# Protein abundance in whole seedlings of the Arabidopsis thaliana ddm1 mutant (rows 1–423 of 6777)

Whole Arabidopsis thaliana seedlings carrying a mutation in DDM1 were analysed. DDM1 is a chromatin remodeller needed to keep DNA methylation at transposable elements, so ddm1 plants lose methylation and express many transposon-encoded genes that are normally silent. Proteins were identified against the standard Arabidopsis proteome plus a custom set of sequences taken from transcripts expressed in these mutants.

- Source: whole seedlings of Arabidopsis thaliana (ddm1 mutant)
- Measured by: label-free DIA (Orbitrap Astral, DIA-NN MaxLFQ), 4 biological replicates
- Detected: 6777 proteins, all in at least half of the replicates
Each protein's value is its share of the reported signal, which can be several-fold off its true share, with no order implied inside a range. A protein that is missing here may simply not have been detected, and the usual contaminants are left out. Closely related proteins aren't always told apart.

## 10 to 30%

| Gene | Protein name |
| --- | --- |
| rbcL | Ribulose bisphosphate carboxylase large chain |

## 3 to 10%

| Gene name | Description |
| --- | --- |
| RBCS-1A | Ribulose bisphosphate carboxylase small subunit 1A, chloroplastic |

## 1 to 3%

| Gene name | Protein name |
| --- | --- |
| RBCS-1B | Ribulose bisphosphate carboxylase small subunit 1B, chloroplastic |
| RCA | Ribulose bisphosphate carboxylase/oxygenase activase, chloroplastic |

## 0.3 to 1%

| Gene | Description |
| --- | --- |
| A1/A3/A4/… | Elongation factor 1-alpha 1 |
| At1g32060 | Phosphoribulokinase, chloroplastic |
| atpA | ATP synthase subunit alpha, chloroplastic |
| atpB | ATP synthase subunit beta, chloroplastic |
| BCA1 | Beta carbonic anhydrase 1, chloroplastic |
| CP31A | 31 kDa ribonucleoprotein, chloroplastic |
| FBA2 | Fructose-bisphosphate aldolase 2, chloroplastic |
| FBA3 | Fructose-bisphosphate aldolase 3, chloroplastic |
| GAPA1 | Glyceraldehyde-3-phosphate dehydrogenase GAPA1, chloroplastic |
| GAPB | Glyceraldehyde-3-phosphate dehydrogenase GAPB, chloroplastic |
| GAPC1 | Glyceraldehyde-3-phosphate dehydrogenase GAPC1, cytosolic |
| GLN2 | Glutamine synthetase, chloroplastic/mitochondrial |
| HSP70-3 | Heat shock 70 kDa protein 3 |
| LHB1B1 | Chlorophyll a-b binding protein, chloroplastic |
| LHCB1.3 | Chlorophyll a-b binding protein 1, chloroplastic |
| MDH1 | Malate dehydrogenase 1, cytoplasmic |
| METK3 | S-adenosylmethionine synthase 3 |
| PBP1 | PYK10-binding protein 1 |
| PGK1 | Phosphoglycerate kinase 1, chloroplastic |
| PGK3 | Phosphoglycerate kinase 3, cytosolic |
| psaD1 | Photosystem I reaction center subunit II-1, chloroplastic |
| PSAE1 | Photosystem I reaction center subunit IV A, chloroplastic |
| PSAL | Photosystem I reaction center subunit XI, chloroplastic |
| PSBO1 | Oxygen-evolving enhancer protein 1-1, chloroplastic |
| PSBP1 | Oxygen-evolving enhancer protein 2-1, chloroplastic |
| TKL-1 | Transketolase-1, chloroplastic |
| TUFA | Elongation factor Tu, chloroplastic |

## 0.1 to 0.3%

| Gene | Description |
| --- | --- |
| ACT2/ACT8 | Actin-2 |
| ACT7 | Actin-7 |
| ALDH11A3 | NADP-dependent glyceraldehyde-3-phosphate dehydrogenase |
| APX1 | L-ascorbate peroxidase 1, cytosolic |
| At1g07660 | Histone H4 |
| At1g13930 | Nodulin-related protein 2 |
| At1g30230 | Elongation factor 1-delta 1 |
| At1g53240 | Malate dehydrogenase 1, mitochondrial |
| At2g10940 | At2g10940/F15K19.1 |
| At3g55800 | Sedoheptulose-1,7-bisphosphatase, chloroplastic |
| At5g08670/At5g08690/At5g08680 | ATP synthase subunit beta-1, mitochondrial |
| At5g19510 | Elongation factor 1-beta 2 |
| At5g27670 | Probable histone H2A.5 |
| At5g39410 | Probable mitochondrial saccharopine dehydrogenase-like oxidoreductase At5g39410 |
| ATPC1 | ATP synthase gamma chain 1, chloroplastic |
| BCA2 | Beta carbonic anhydrase 2, chloroplastic |
| BGLU23 | Beta-glucosidase 23 |
| BTF3 | Basic transcription factor 3 |
| CAC2 | Biotin carboxylase, chloroplastic |
| CAT2 | Catalase-2 |
| CAT3 | Catalase-3 |
| CFBP1 | Fructose-1,6-bisphosphatase 1, chloroplastic |
| CHLI2 | Magnesium-chelatase subunit ChlI-2, chloroplastic |
| CHLP | Geranylgeranyl diphosphate reductase, chloroplastic |
| CIP7 | COP1-interacting protein 7 |
| CP29A | 29 kDa ribonucleoprotein, chloroplastic |
| CP29B | RNA-binding protein CP29B, chloroplastic |
| CPK21 | Calcium-dependent protein kinase 21 |
| CPN20 | 20 kDa chaperonin, chloroplastic |
| CPN60A1 | Chaperonin 60 subunit alpha 1, chloroplastic |
| CPN60B1 | Chaperonin 60 subunit beta 1, chloroplastic |
| CPN60B3 | Chaperonin 60 subunit beta 3, chloroplastic |
| CSP41A | Chloroplast stem-loop binding protein of 41 kDa a, chloroplastic |
| CSP41B | Chloroplast stem-loop binding protein of 41 kDa b, chloroplastic |
| CTIMC | Triosephosphate isomerase, cytosolic |
| CYP20-3 | Peptidyl-prolyl cis-trans isomerase CYP20-3, chloroplastic |
| DRT112 | Plastocyanin major isoform, chloroplastic |
| ELF5A-2 | Eukaryotic translation initiation factor 5A-2 |
| ENO2 | Bifunctional enolase 2/transcriptional activator |
| F15H11.2 | At1g70770 |
| FBA1 | Fructose-bisphosphate aldolase 1, chloroplastic |
| FBA6 | Fructose-bisphosphate aldolase 6, cytosolic |
| FBA8 | Fructose-bisphosphate aldolase 8, cytosolic |
| FIP | AT5g02160 |
| GAPA2 | Glyceraldehyde-3-phosphate dehydrogenase GAPA2, chloroplastic |
| GAPCP1 | Glyceraldehyde-3-phosphate dehydrogenase GAPCP1, chloroplastic |
| GDCST | Aminomethyltransferase, mitochondrial |
| GDH3 | Glycine cleavage system H protein 3, mitochondrial |
| GER3 | Germin-like protein subfamily 3 member 3 |
| GGAT1 | Glutamate--glyoxylate aminotransferase 1 |
| GLDP1 | Glycine dehydrogenase (decarboxylating) 1, mitochondrial |
| GLL23 | Inactive GDSL esterase/lipase-like protein 23 |
| GLO1 | Glycolate oxidase 1 |
| GLO2 | Glycolate oxidase 2 |
| GLP1 | Germin-like protein subfamily 3 member 1 |
| HSP70-6 | Heat shock 70 kDa protein 6, chloroplastic |
| HSP70-7 | Heat shock 70 kDa protein 7, chloroplastic |
| HSP70-9 | Heat shock 70 kDa protein 9, mitochondrial |
| HTR4 | Histone H3.3 |
| JAL34 | Jacalin-related lectin 34 |
| LFNR1 | Ferredoxin--NADP reductase, leaf isozyme 1, chloroplastic |
| LHCA3 | Photosystem I chlorophyll a/b-binding protein 3-1, chloroplastic |
| LHCB2.2/LHCB2.1/LHCB2.4 | Chlorophyll a-b binding protein 2.2, chloroplastic |
| LHCB3 | Chlorophyll a-b binding protein 3, chloroplastic |
| LHCB4.1 | Chlorophyll a-b binding protein CP29.1, chloroplastic |
| LHCB5 | Chlorophyll a-b binding protein CP26, chloroplastic |
| LHCB6 | Chlorophyll a-b binding protein, chloroplastic |
| LOS1 | Elongation factor 2 |
| LTP1 | Non-specific lipid-transfer protein 1 |
| METK4 | S-adenosylmethionine synthase 4 |
| MS1 | 5-methyltetrahydropteroyltriglutamate--homocysteine methyltransferase 1 |
| PCAP1 | Plasma membrane-associated cation-binding protein 1 |
| PDE334 | AT4g32260/F10M6_100 |
| PDX11 | Pyridoxal 5'-phosphate synthase subunit PDX1.1 |
| petA | Cytochrome f |
| petC | Cytochrome b6-f complex iron-sulfur subunit, chloroplastic |
| PSAF | Photosystem I reaction center subunit III, chloroplastic |
| PSAH2 | Photosystem I reaction center subunit VI-2, chloroplastic |
| psbA | Photosystem II protein D1 |
| psbC | Photosystem II CP43 reaction center protein |
| psbD | Photosystem II D2 protein |
| psbE | Cytochrome b559 subunit alpha |
| psbH | Photosystem II reaction center protein H |
| PSBO2 | Oxygen-evolving enhancer protein 1-2, chloroplastic |
| PSBQ1 | Oxygen-evolving enhancer protein 3-1, chloroplastic |
| PSBS | Photosystem II 22 kDa protein, chloroplastic |
| PSRP5 | Large ribosomal subunit protein cL37 |
| RBG7 | Glycine-rich RNA-binding protein 7 |
| RD21A | Cysteine proteinase RD21A |
| RPI3 | Probable ribose-5-phosphate isomerase 3, chloroplastic |
| RPL1 | Large ribosomal subunit protein uL1c |
| RPL11 | Large ribosomal subunit protein uL11c |
| RPL12A/RPL12C | Large ribosomal subunit protein bL12cz |
| RPL12C | Large ribosomal subunit protein uL11x |
| RPL15B | Large ribosomal subunit protein eL15y |
| RPL21A | Large ribosomal subunit protein eL21z/eL21y |
| RPL23A | Large ribosomal subunit protein uL14x/uL14z/uL14y |
| RPL6A | Large ribosomal subunit protein eL6z |
| RPP0C | Large ribosomal subunit protein uL10x |
| RPP2A | Large ribosomal subunit protein P2z |
| RPS17C | Small ribosomal subunit protein eS17x |
| RPS20B | Small ribosomal subunit protein uS10y |
| RPS6B | Small ribosomal subunit protein eS6y |
| RPSaA | Small ribosomal subunit protein uS2z |
| SHM1 | Serine hydroxymethyltransferase 1, mitochondrial |
| TCTP1 | Translationally-controlled tumor protein 1 |
| TIM | Triosephosphate isomerase, chloroplastic |
| TKL-2 | Transketolase-2, chloroplastic |
| TUBA6 | Tubulin alpha-6 chain |
| UGT78D2 | Flavonol 3-O-glucosyltransferase |
| VHA-A | V-type proton ATPase catalytic subunit A |

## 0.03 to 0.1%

| Symbol | Protein name |
| --- | --- |
| AAC1 | ADP,ATP carrier protein 1, mitochondrial |
| ACO1 | Aconitate hydratase 1 |
| ACO2 | Aconitate hydratase 2, mitochondrial |
| ACO3 | Aconitate hydratase 3, mitochondrial |
| ACR11 | ACT domain-containing protein ACR11 |
| ACT11 | Actin-11 |
| ADK1 | Adenosine kinase 1 |
| AED3 | Aspartyl protease AED3 |
| AKHSDH1 | Bifunctional aspartokinase/homoserine dehydrogenase 1, chloroplastic |
| AKR2A | Ankyrin repeat domain-containing protein 2A |
| ALDH6B2 | Methylmalonate-semialdehyde dehydrogenase [acylating], mitochondrial |
| AOR | NADPH-dependent alkenal/one oxidoreductase, chloroplastic |
| ARP1 | Large ribosomal subunit protein uL3z |
| ASP1 | Aspartate aminotransferase, mitochondrial |
| At1g07790 | Histone H2B.1 |
| At1g14810 | aspartate-semialdehyde dehydrogenase |
| At1g31730 | AP-4 complex subunit epsilon |
| At1g57720 | Probable elongation factor 1-gamma 2 |
| At1g76140 | Prolyl endopeptidase |
| At2g15860 | BAT2 domain protein |
| At2g20420 | Succinate--CoA ligase [ADP-forming] subunit beta, mitochondrial |
| At2g37660 | Uncharacterized protein At2g37660, chloroplastic |
| At2g44525 | NADH dehydrogenase [ubiquinone] 1 alpha subcomplex assembly factor 3 |
| At2g44790 | Uclacyanin-2 |
| At2g45300 | 3-phosphoshikimate 1-carboxyvinyltransferase, chloroplastic |
| AT2S3 | 2S seed storage protein 3 |
| At3g01560 | Proline-rich receptor-like kinase, putative (DUF1421) |
| At3g12390 | Nascent polypeptide-associated complex subunit alpha-like protein 1 |
| At3g15260 | Probable protein phosphatase 2C 39 |
| At3g15360 | Thioredoxin M4, chloroplastic |
| At3g18790 | AT3G18790 protein |
| At3g20820 | Leucine-rich repeat (LRR) family protein |
| At3g47520 | Malate dehydrogenase, chloroplastic |
| At3g58610 | Ketol-acid reductoisomerase, chloroplastic |
| At4g10480 | Nascent polypeptide-associated complex subunit alpha-like protein 4 |
| At4g13780 | Methionine--tRNA ligase, cytoplasmic |
| At4g23670 | AT4G23670 protein |
| At4g24830 | Argininosuccinate synthase, chloroplastic |
| At5g02240 | Uncharacterized protein At5g02240 |
| At5g06290 | 2-Cys peroxiredoxin BAS1-like, chloroplastic |
| At5g14910 | AT5g14910/F2G14_30 |
| At5g24490 | 30S ribosomal protein |
| At5g26280 | TRAF-like family protein |
| At5g58330 | Malate dehydrogenase [NADP], chloroplastic |
| At5g65350 | Histone H3-like 5 |
| ATMAP4K | non-specific serine/threonine protein kinase |
| BAM3 | Beta-amylase 3, chloroplastic |
| BAS1 | 2-Cys peroxiredoxin BAS1, chloroplastic |
| BCCP1 | Biotin carboxyl carrier protein of acetyl-CoA carboxylase 1, chloroplastic |
| BIP2 | Heat shock 70 kDa protein BIP2 |
| BOU | Mitochondrial carnitine/acylcarnitine carrier-like protein |
| CCD1 | Carotenoid 9,10(9',10')-cleavage dioxygenase 1 |
| CCH | Copper transport protein CCH |
| CCT7 | T-complex protein 1 subunit eta |
| CDSP32 | Thioredoxin-like protein CDSP32, chloroplastic |
| CHC2 | Clathrin heavy chain 2 |
| CHLI1 | Magnesium-chelatase subunit ChlI-1, chloroplastic |
| CICDH | Cytosolic isocitrate dehydrogenase [NADP] |
| CIP1 | COP1-interactive protein 1 |
| CLPC1 | Chaperone protein ClpC1, chloroplastic |
| CP33 | RNA-binding protein CP33, chloroplastic |
| CPEFG | Elongation factor G, chloroplastic |
| CPN60B2 | Chaperonin 60 subunit beta 2, chloroplastic |
| CPN60B4 | Chaperonin 60 subunit beta 4, chloroplastic |
| CPX1 | Coproporphyrinogen-III oxidase 1, chloroplastic |
| CRA1 | 12S seed storage protein CRA1 |
| CRC | 12S seed storage protein CRC |
| CSP2 | Cold shock protein 2 |
| CYFBP | Fructose-1,6-bisphosphatase, cytosolic |
| CYSC1 | Bifunctional L-3-cyanoalanine synthase/cysteine synthase C1, mitochondrial |
| DAP | LL-diaminopimelate aminotransferase, chloroplastic |
| DGR2 | Protein DUF642 L-GALACTONO-1,4-LACTONE-RESPONSIVE GENE 2 |
| DJ1A | Protein DJ-1 homolog A |
| DRP1A | Phragmoplastin DRP1A |
| EBP1 | ERBB-3 BINDING PROTEIN 1 |
| EIF4A3 | Eukaryotic initiation factor 4A-III homolog |
| EMB2742 | CTP synthase |
| EMB2761 | Threonine--tRNA ligase, chloroplastic/mitochondrial 2 |
| EMB2799 | NAD(P)-binding Rossmann-fold superfamily protein |
| ENGD-2 | Obg-like ATPase 1 |
| ERD14 | Dehydrin ERD14 |
| F26G5_50 | At3g44100 |
| FBA5 | Fructose-bisphosphate aldolase 5, cytosolic |
| FES1A | Fes1A |
| FLA8 | Fasciclin-like arabinogalactan protein 8 |
| FTSH2 | ATP-dependent zinc metalloprotease FTSH 2, chloroplastic |
| FTSH5 | ATP-dependent zinc metalloprotease FTSH 5, chloroplastic |
| GDH2 | Glutamate dehydrogenase 2 |
| GLDP2 | Glycine dehydrogenase (decarboxylating) 2, mitochondrial |
| GLN1-3 | Glutamine synthetase cytosolic isozyme 1-3 |
| GLU1 | Ferredoxin-dependent glutamate synthase 1, chloroplastic/mitochondrial |
| GRF1 | 14-3-3-like protein GF14 chi |
| GSA1 | Glutamate-1-semialdehyde 2,1-aminomutase 1, chloroplastic |
| GSA2 | Glutamate-1-semialdehyde 2,1-aminomutase 2, chloroplastic |
| GSTF8 | Glutathione S-transferase F8, chloroplastic |
| GSTF9 | Glutathione S-transferase F9 |
| HCF136 | Photosystem II stability/assembly factor HCF136, chloroplastic |
| HEMC | Porphobilinogen deaminase, chloroplastic |
| HIRD11 | Dehydrin HIRD11 |
| HOL1 | Thiocyanate methyltransferase 1 |
| HPR | Glycerate dehydrogenase HPR, peroxisomal |
| HSBP | Heat shock factor-binding protein |
| HSP70-1 | Heat shock 70 kDa protein 1 |
| HSP70-14 | Heat shock 70 kDa protein 14 |
| HSP70-4 | Heat shock 70 kDa protein 4 |
| HSP90-1 | Heat shock protein 90-1 |
| HSP90-2 | Heat shock protein 90-2 |
| HSP90-4 | Heat shock protein 90-4 |
| HSP90-5 | Heat shock protein 90-5, chloroplastic |
| IBI1 | Aspartate--tRNA ligase 2, cytoplasmic |
| ISPD | 2-C-methyl-D-erythritol 4-phosphate cytidylyltransferase, chloroplastic |
| KRATOS | Transmembrane protein |
| LFNR2 | Ferredoxin--NADP reductase, leaf isozyme 2, chloroplastic |
| LHCA4 | Chlorophyll a-b binding protein 4, chloroplastic |
| LHCB4.2 | Chlorophyll a-b binding protein CP29.2, chloroplastic |
| LPD1 | Dihydrolipoyl dehydrogenase 1, mitochondrial |
| LTP5 | Non-specific lipid-transfer protein 5 |
| MDAR5 | Monodehydroascorbate reductase, chloroplastic/mitochondrial |
| MEC18.18 | Aha1 domain-containing protein |
| MED24.18 | Thioredoxin family protein |
| MIC60 | MICOS complex subunit MIC60, mitochondrial |
| MJC20.7 | Metal-dependent protein hydrolase |
| ML3 | MD-2-related lipid-recognition protein 3 |
| MLP34 | MLP-like protein 34 |
| MOD1 | Enoyl-[acyl-carrier-protein] reductase [NADH], chloroplastic |
| MOJ9.20 | Eukaryotic aspartyl protease family protein |
| MS2 | 5-methyltetrahydropteroyltriglutamate--homocysteine methyltransferase 2 |
| MSR4 | Peptide methionine sulfoxide reductase A4, chloroplastic |
| MTHFR2 | Methylenetetrahydrofolate reductase (NADH) 2 |
| MUR1 | GDP-mannose 4,6 dehydratase 2 |
| NAI2 | TSA1-like protein |
| NDK1 | Nucleoside diphosphate kinase 1 |
| NDPK3 | Nucleoside diphosphate kinase III, chloroplastic/mitochondrial |
| NIG | At4g13350 |
| NIR1 | Ferredoxin--nitrite reductase, chloroplastic |
| NIT1 | Nitrilase 1 |
| NOT3 | Transcription regulator NOT2/NOT3/NOT5 family protein |
| NSP1 | Thiohydroximate-O-sulfate sulfur/sulfate-lyase (nitrile-forming) NSP1 |
| NSP2 | Thiohydroximate-O-sulfate sulfur/sulfate-lyase (nitrile-forming) NSP2 |
| OASA1 | Cysteine synthase 1 |
| OASB | Cysteine synthase, chloroplastic/chromoplastic |
| OEP6 | At3g63160 |
| OMT1 | Flavone 3'-O-methyltransferase 1 |
| P23-1 | Co-chaperone protein p23-1 |
| PAE1 | Proteasome subunit alpha type-5-A |
| PAL2 | Phenylalanine ammonia-lyase 2 |
| PATL1 | Patellin-1 |
| PATL2 | Patellin-2 |
| PBP2 | PYK10-binding protein 2 |
| PDH2 | Pyruvate dehydrogenase E1 component subunit beta-1, mitochondrial |
| PDIL1-1 | Protein disulfide isomerase-like 1-1 |
| PED1 | 3-ketoacyl-CoA thiolase 2, peroxisomal |
| PER12 | Peroxidase 12 |
| PER27 | Peroxidase 27 |
| PER32 | Peroxidase 32 |
| petB | Cytochrome b6 |
| PETs | Polyprotein of EF-Ts, chloroplastic |
| PGLP1A/PGLP1B | Phosphoglycolate phosphatase 1A, chloroplastic |
| PGM1 | 2,3-bisphosphoglycerate-independent phosphoglycerate mutase 1 |
| PGM2 | Probable 2,3-bisphosphoglycerate-independent phosphoglycerate mutase 2 |
| PIP1-2 | Aquaporin PIP1-2 |
| PIP2-1 | Aquaporin PIP2-1 |
| PIP2-4 | Probable aquaporin PIP2-4 |
| PLAT2 | PLAT domain-containing protein 2 |
| PMDH2 | Malate dehydrogenase 2, peroxisomal |
| PORB | Protochlorophyllide reductase B, chloroplastic |
| PORC | Protochlorophyllide reductase C, chloroplastic |
| PPA6 | Soluble inorganic pyrophosphatase 6, chloroplastic |
| PRF2 | Profilin-2 |
| PRXIIE | Peroxiredoxin-2E, chloroplastic |
| PRXQ | Peroxiredoxin Q, chloroplastic |
| psaA | Photosystem I P700 chlorophyll a apoprotein A1 |
| psaB | Photosystem I P700 chlorophyll a apoprotein A2 |
| psaC | Photosystem I iron-sulfur center |
| PSAD2 | Photosystem I reaction center subunit II-2, chloroplastic |
| PSAE2 | Photosystem I reaction center subunit IV B, chloroplastic |
| PSAG | Photosystem I reaction center subunit V, chloroplastic |
| PSAK | Photosystem I reaction center subunit psaK, chloroplastic |
| psbB | Photosystem II CP47 reaction center protein |
| PSBQ2 | Oxygen-evolving enhancer protein 3-2, chloroplastic |
| PSRP2 | Small ribosomal subunit protein cS22 |
| PTAC16 | Protein PLASTID TRANSCRIPTIONALLY ACTIVE 16, chloroplastic |
| PURA | Adenylosuccinate synthetase, chloroplastic |
| RACK1A | Small ribosomal subunit protein RACK1z |
| RAN1 | GTP-binding nuclear protein Ran-1 |
| RBG8 | Glycine-rich RNA-binding protein 8 |
| RD21B | Probable cysteine protease RD21B |
| RGGC | RGG repeats nuclear RNA binding protein C |
| RH8 | DEAD-box ATP-dependent RNA helicase 8 |
| RPE | Ribulose-5-phosphate-3-epimerase, chloroplastic |
| RPL10AC | Large ribosomal subunit protein uL1x |
| RPL10C | Large ribosomal subunit protein uL16x |
| RPL11B/RPL11A | Large ribosomal subunit protein uL5y/uL5x/uL5w |
| RPL13AB | Large ribosomal subunit protein uL13y |
| RPL13B | Large ribosomal subunit protein eL13z |
| RPL14B | Large ribosomal subunit protein eL14y |
| RPL15 | Large ribosomal subunit protein uL15c |
| rpl16 | Large ribosomal subunit protein uL16c |
| RPL17B | Large ribosomal subunit protein uL22y |
| RPL18C | Large ribosomal subunit protein eL18x |
| RPL19A | Large ribosomal subunit protein eL19x |
| rpl2-A | Large ribosomal subunit protein uL2cz/uL2cy |
| RPL21 | Large ribosomal subunit protein bL21c |
| RPL23AA/RPL23AB | Large ribosomal subunit protein uL23z |
| RPL26A | Large ribosomal subunit protein uL24z |
| RPL27 | Large ribosomal subunit protein bL27c |
| RPL27AC | Large ribosomal subunit protein uL15x |
| RPL34C | Large ribosomal subunit protein eL34x |
| RPL35D | Large ribosomal subunit protein uL29w |
| RPL3A | Large ribosomal subunit protein uL3c |
| RPL4 | Large ribosomal subunit protein uL4c |
| RPL4A | Large ribosomal subunit protein uL4z |
| RPL4D | Large ribosomal subunit protein uL4y |
| RPL5 | Large ribosomal subunit protein uL5c |
| RPL5A | Large ribosomal subunit protein uL18z |
| RPL6 | Large ribosomal subunit protein uL6c |
| RPL6C | Large ribosomal subunit protein eL6x |
| RPL7AA | Large ribosomal subunit protein eL8z |
| RPL7B | Large ribosomal subunit protein uL30y |
| RPL8A | Large ribosomal subunit protein uL2z |
| RPL8C | Large ribosomal subunit protein uL2x |
| RPL9 | Large ribosomal subunit protein bL9c |
| RPL9B | Large ribosomal subunit protein uL6z/uL6y |
| RPP0B | Large ribosomal subunit protein uL10y |
| RPP3B | Large ribosomal subunit protein P3y |
| RPS1 | Small ribosomal subunit protein bS1c |
| RPS10 | Small ribosomal subunit protein uS10c |
| RPS12A | Small ribosomal subunit protein eS12z |
| RPS13B | Small ribosomal subunit protein uS15y |
| RPS14B | Small ribosomal subunit protein uS11y |
| RPS14C | Small ribosomal subunit protein uS11x |
| RPS15A | Small ribosomal subunit protein uS19u |
| RPS15AA | Small ribosomal subunit protein uS8z/uS8w |
| RPS16-1 | Small ribosomal subunit protein bS16cy |
| RPS16B | Small ribosomal subunit protein uS9y |
| RPS17 | Small ribosomal subunit protein uS17c |
| RPS18A | Small ribosomal subunit protein uS13z/uS13y/uS13x |
| RPS19C | Small ribosomal subunit protein eS19x |
| RPS20 | Small ribosomal subunit protein bS20c |
| RPS25B | Small ribosomal subunit protein eS25y |
| RPS26C | Small ribosomal subunit protein eS26x |
| RPS27AC | Ubiquitin-ribosomal protein eS31x fusion protein |
| RPS2A/RPS2B | Small ribosomal subunit protein uS5z |
| RPS2C | Small ribosomal subunit protein uS5x |
| RPS2D | Small ribosomal subunit protein uS5w |
| rps3 | Small ribosomal subunit protein uS3c |
| RPS3AB | Small ribosomal subunit protein eS1y |
| RPS3B | Small ribosomal subunit protein uS3y |
| rps4 | Small ribosomal subunit protein uS4c |
| RPS4D | Small ribosomal subunit protein eS4x |
| rps5 | Small ribosomal subunit protein uS5c |
| RPS6A | Small ribosomal subunit protein eS6z |
| RPS8A | Small ribosomal subunit protein eS8z |
| RPS9B | Small ribosomal subunit protein uS4z |
| RPT3 | 26S proteasome regulatory subunit 6B homolog |
| SAHH1 | Adenosylhomocysteinase 1 |
| SAM1 | S-adenosylmethionine synthase 1 |
| SAM2 | S-adenosylmethionine synthase 2 |
| SHM4 | Serine hydroxymethyltransferase 4 |
| STR4 | Rhodanese-like domain-containing protein 4, chloroplastic |
| T12E18_90 | AT3g54400/T12E18_90 |
| TGG1 | Myrosinase 1 |
| THI1 | Thiamine thiazole synthase, chloroplastic |
| TIF4A-2 | Eukaryotic initiation factor 4A-2 |
| TIF4A-3 | Eukaryotic initiation factor 4A-3 |
| TOC33 | Translocase of chloroplast 33, chloroplastic |
| TOC75-3 | Protein TOC75-3, chloroplastic |
| TSN2 | Ribonuclease TUDOR 2 |
| TUBA1 | Tubulin alpha-1 chain |
| TUBA5/TUBA3 | Tubulin alpha-5 chain |
| TUBB4 | Tubulin beta-4 chain |
| TUBB5 | Tubulin beta-5 chain |
| UBA1 | Ubiquitin-activating enzyme E1 1 |
| UGP2 | UTP--glucose-1-phosphate uridylyltransferase 2 |
| USP | UDP-sugar pyrophosphorylase |
| VDAC1 | Mitochondrial outer membrane protein porin 1 |
| VDAC3 | Mitochondrial outer membrane protein porin 3 |
| VDAC4 | Mitochondrial outer membrane protein porin 4 |
| VHA-B1 | V-type proton ATPase subunit B1 |
| VHA-B2 | V-type proton ATPase subunit B2 |
| VHA-E1 | V-type proton ATPase subunit E1 |

The most abundant proteins are the photosynthetic machinery of green tissue. Rubisco large and small subunits lead, followed by Rubisco activase, oxygen-evolving complex and light-harvesting proteins, and Calvin cycle enzymes such as GAPDH, aldolases, transketolase and phosphoribulokinase.